Title: Amuc_0948 – N-acetylglucosamine-6-phosphate deacetylase, Akkermansia muciniphila

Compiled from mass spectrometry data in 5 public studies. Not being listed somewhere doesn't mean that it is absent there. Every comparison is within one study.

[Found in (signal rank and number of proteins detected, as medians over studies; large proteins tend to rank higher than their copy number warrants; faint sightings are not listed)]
• cultured cells; no. 130 of 710 (3 studies, 86 to 190)
• feces (Mus musculus with Bacteroides caecimuris with Akkermansia muciniphila); no. 540 of 3900 (1 study)

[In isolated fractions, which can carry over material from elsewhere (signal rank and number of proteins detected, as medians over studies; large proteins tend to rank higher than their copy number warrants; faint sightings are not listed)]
• cultured cells, EV-free supernatant; no. 40 of 1000 (1 study)

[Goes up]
• feces of gnotobiotic mice colonized with Bacteroides caecimuris | added Akkermansia muciniphila vs Bacteroides caecimuris alone, in control mice | quantified only in wild type, +Akkermansia (n=6)
• feces of gnotobiotic mice colonized with Bacteroides caecimuris | added Akkermansia muciniphila vs Bacteroides caecimuris alone, in Hsp60-deleted mice | quantified only in Hsp60 deletion, +Akkermansia (n=6)

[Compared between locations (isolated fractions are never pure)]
• secreted fractions of Akkermansia muciniphila culture medium | extracellular vesicles vs EV-free supernatant | 35x lower (n=3)